## Canis lupus Mitogen-activated protein kinase (MAPK1)

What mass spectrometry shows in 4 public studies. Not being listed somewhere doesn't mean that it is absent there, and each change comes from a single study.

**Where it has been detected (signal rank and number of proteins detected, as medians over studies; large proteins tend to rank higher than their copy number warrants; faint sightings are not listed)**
* endothelial colony-forming cells  rank 700 of 7200 (1 study)
* mammary tumor  rank 470 of 2000 (1 study)

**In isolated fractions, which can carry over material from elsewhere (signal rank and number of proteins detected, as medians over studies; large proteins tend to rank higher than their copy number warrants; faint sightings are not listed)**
* dog uterine stromal cells, extracellular vesicles  rank 430 of 2200 (1 study)
* ileum, mucus  rank 640 of 3100 (1 study)
* proximal colon, mucus  rank 670 of 3200 (1 study)
* distal colon, mucus  rank 720 of 3600 (1 study)
* duodenum, mucus  rank 760 of 3300 (1 study)
* jejunum, mucus  rank 770 of 3500 (1 study)
* cecum, mucus  rank 810 of 2700 (1 study)